## Drosophila melanogaster Fatp – Fatty acid (Long chain) transport protein, isoform A

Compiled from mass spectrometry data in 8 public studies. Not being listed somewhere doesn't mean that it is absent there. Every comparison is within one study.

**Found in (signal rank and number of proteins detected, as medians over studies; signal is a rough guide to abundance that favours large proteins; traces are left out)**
- midgut: #300 of 1900 (2 studies, 290 to 300)
- head: #580 of 5300 (1 study)
- male accessory gland: #360 of 1500 (1 study)
- S2R+ cells: #660 of 4200 (1 study)
- female reproductive tract: #700 of 1700 (1 study)
- whole body: #1300 of 3100 (1 study)

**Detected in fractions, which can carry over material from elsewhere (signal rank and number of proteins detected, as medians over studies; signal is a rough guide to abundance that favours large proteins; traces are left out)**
- S2 cells, lipid droplets: #260 of 4100 (1 study)
- L2-4 cells, soluble nuclear extract: #1000 of 3800 (1 study)